Danio rerio zgc:112271 (Uncharacterized protein LOC553698)

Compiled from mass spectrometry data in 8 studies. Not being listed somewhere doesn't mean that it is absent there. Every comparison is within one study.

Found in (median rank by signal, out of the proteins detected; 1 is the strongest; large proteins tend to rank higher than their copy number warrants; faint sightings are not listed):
• endothelial cells — no. 520 of 2000 (1 study)
• liver — no. 1100 of 5200 (1 study)
• PAC2 cells — no. 2100 of 6400 (1 study)
• sperm — no. 2100 of 4700 (1 study)
• larval trunk — no. 2400 of 5700 (1 study)
• larva — no. 2800 of 6000 (1 study)
• embryo — no. 3000 of 5700 (2 studies, 1700 to 4400)